TVAG_178100 (Bacterial surface antigen (D15) domain-containing protein) in Trichomonas vaginalis

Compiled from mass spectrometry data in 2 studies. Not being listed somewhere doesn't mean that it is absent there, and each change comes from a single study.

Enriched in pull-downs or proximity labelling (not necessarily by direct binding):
anti-HA pull-downs from hydrogenosomes of Trichomonas vaginalis cultured cells; TvTom40-2-HA pull-down vs wild-type control, crosslinked: 11x (n=4)
anti-HA pull-downs from hydrogenosomes of Trichomonas vaginalis cultured cells; Sam50-HA pull-down vs wild-type control, crosslinked: 650x (n=4)
anti-HA pull-downs from isolated hydrogenosomes of Trichomonas vaginalis; HA-tagged TVAG_370860 pull-down vs untagged parent strain: quantified only in TVAG_370860 bait (n=3)